MES1 – Methionine--tRNA ligase, cytoplasmic, Saccharomyces cerevisiae

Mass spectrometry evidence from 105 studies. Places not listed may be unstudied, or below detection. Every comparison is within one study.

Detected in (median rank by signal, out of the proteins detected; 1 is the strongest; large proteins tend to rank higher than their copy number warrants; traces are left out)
• cultured cells: #310 of 2800 (92 studies, middle half 210 to 530)
• colonies: #690 of 2500 (1 study)
• meiotic cells: #800 of 2600 (1 study)

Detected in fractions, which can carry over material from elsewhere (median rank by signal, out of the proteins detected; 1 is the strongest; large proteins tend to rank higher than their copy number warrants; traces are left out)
• cultured cells, ribosomes: #80 of 1900 (1 study)
• cultured cells, insoluble fraction: #260 of 3000 (2 studies, 220 to 290)
• cultured cells, soluble fraction: #230 of 2200 (4 studies, 180 to 300)
• cultured cells, chromatin: #360 of 4300 (2 studies, 260 to 460)
• cultured cells, cytosol: #300 of 2600 (1 study)
• cultured cells, crude membranes: #350 of 3500 (1 study)
• cultured cells, polysome fraction F2 (disomes): #210 of 920 (1 study)
• cultured cells, heavy polysome fraction F5: #190 of 680 (1 study)
• cultured cells, polysome fraction F3: #220 of 840 (1 study)
• cultured cells, polysome fraction F4: #230 of 810 (1 study)
• cultured cells, monosome fraction F1: #250 of 1000 (1 study)
• cultured cells, nucleus: #570 of 3400 (2 studies, 320 to 830)
• cultured cells, 24,000 g pellet: #920 of 3400 (1 study)
• cultured cells, 12,000 g pellet: #950 of 3600 (1 study)
• cultured cells, 1,000 g pellet: #1100 of 3900 (1 study)
• cultured cells, 3,000 g pellet: #1100 of 3900 (1 study)

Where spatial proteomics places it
• cytosol: yeast cells

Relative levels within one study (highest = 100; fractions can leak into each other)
• fractions of cultured cells: whole 100, crude membranes 28, carbonate-washed membranes 23, ER membranes, Rtn1 immunoisolation 15
• fractions of cultured cells: 100 kDa filter retentate 100, 50 kDa filter retentate 67, 30 kDa filter retentate 33
• fractions of cultured cells: cytosol 100, 3,000 g pellet 26, 1,000 g pellet 24, 12,000 g pellet 21, down to 78,000 g pellet 7

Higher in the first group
• 0.45 mM H2O2 (15 min) vs untreated, monosome fraction, in sucrose gradient fractions of formaldehyde-crosslinked cytoplasmic extracts from Saccharomyces cerevisiae BY4741 cells: 1.5-fold (n=4)
• desiccated and rehydrated soluble fraction vs total lysate, in clarified lysate of Saccharomyces cerevisiae BY4742 cells from log-phase culture: 1.6-fold (n=3)

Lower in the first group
• tunicamycin (4 h) vs untreated, in wild-type Saccharomyces cerevisiae cells grown in SCD medium: 1.6-fold (n=4)
• 46 °C for 30 min vs 25 °C, in soluble fraction of Saccharomyces cerevisiae cultures: 5.3-fold (n=3)
• ethanol vs glucose as carbon source, wild type, in Saccharomyces cerevisiae cells: 2-fold (n=4)

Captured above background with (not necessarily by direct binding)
• wild-type uS5-FTP pull-down vs FTP alone, in FTP affinity purifications from Saccharomyces cerevisiae cells: quantified only in uS5 wild type (n=4)

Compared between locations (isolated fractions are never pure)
• pellet vs supernatant fraction, unstressed, in high-speed sedimentation fractions of cross-linked lysate of Saccharomyces cerevisiae cells expressing Myc-tagged Tpk3: 12-fold lower (n=3)
• Elo3-isolated ER membranes vs whole cell lysate, in Saccharomyces cerevisiae cells expressing Elo3 bait grown in SCD complete medium: 2.8-fold lower (n=3)
• Rtn1-isolated ER membranes vs whole cell lysate, in Saccharomyces cerevisiae cells expressing Rtn1 bait grown in SCD complete medium: 2.9-fold lower (n=3)

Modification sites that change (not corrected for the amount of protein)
• S373 phosphorylation (P00958): 8 days of starvation vs exponential growth, both untreated, in Saccharomyces cerevisiae cells grown in SD medium: quantified only in day 8 untreated (n=3)
• T435 phosphorylation (P00958): rapamycin for 1 h vs untreated, in npr1 deletion cells, in Saccharomyces cerevisiae cells grown in synthetic dextrose complete medium: 1.7-fold lower (n=3)